**Rattus norvegicus Cpz Carboxypeptidase Z**

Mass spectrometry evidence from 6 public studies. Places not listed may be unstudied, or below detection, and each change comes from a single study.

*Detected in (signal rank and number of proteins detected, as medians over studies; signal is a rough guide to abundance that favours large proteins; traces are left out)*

• cultured neuronal cells | #1900 of 6300 (1 study)
• PC12 cells | #2000 of 3700 (2 studies)

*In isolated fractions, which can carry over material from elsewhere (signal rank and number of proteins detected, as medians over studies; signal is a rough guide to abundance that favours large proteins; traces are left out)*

• PC12 cells, culture medium | #490 of 1900 (1 study)

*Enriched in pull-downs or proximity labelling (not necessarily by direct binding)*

• RFP-Trap pull-downs from neonatal rat ventricular myocytes | PDE3A1-mCherry pull-down vs mCherry alone | quantified only in PDE3A1 bait (n=3)
• RFP-Trap pull-downs from neonatal rat ventricular myocytes | PDE3A2-mCherry pull-down vs mCherry alone | quantified only in PDE3A2 bait (n=3)

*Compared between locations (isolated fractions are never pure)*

• femoral bone tissue of rats | defect callus with scaffold vs contralateral bone, non-diabetic rats, 21 days | 1.7× lower (n=4)
• femoral bone tissue of rats | defect callus with scaffold vs contralateral bone, diabetic rats, 21 days | 1.5× lower (n=4)